## Plasmodium falciparum PF3D7_0519700 (FoP domain-containing protein, putative) [C0H4F1]

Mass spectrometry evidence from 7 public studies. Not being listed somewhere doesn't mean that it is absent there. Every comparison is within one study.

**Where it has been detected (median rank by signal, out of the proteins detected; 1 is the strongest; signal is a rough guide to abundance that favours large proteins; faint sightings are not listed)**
- gametocytes [rank 230 of 4300 (1 study)]
- cultured cells (Plasmodium falciparum with Homo sapiens) [rank 400 of 2500 (1 study)]
- cultured cells [rank 640 of 3800 (2 studies, 370 to 900)]
- asexual blood stage (Plasmodium falciparum with Homo sapiens) [rank 810 of 5900 (1 study)]
- stage V gametocytes [rank 1100 of 2300 (1 study)]

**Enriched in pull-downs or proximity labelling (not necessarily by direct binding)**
- streptavidin pull-downs from Plasmodium falciparum PfPhIL1-BirA-GFP blood-stage parasites vs streptavidin pull-downs from Plasmodium falciparum 3D7 blood-stage parasites | PhIL1-BirA-GFP with biotin vs wild-type 3D7 with biotin | 2.1× (n=2)
- anti-GFP immunoprecipitates from soluble extracts of Plasmodium falciparum 3D7 late trophozoites and schizonts | GEXP15-HA-GFP IP vs parental strain IP | 3.2× (n=3)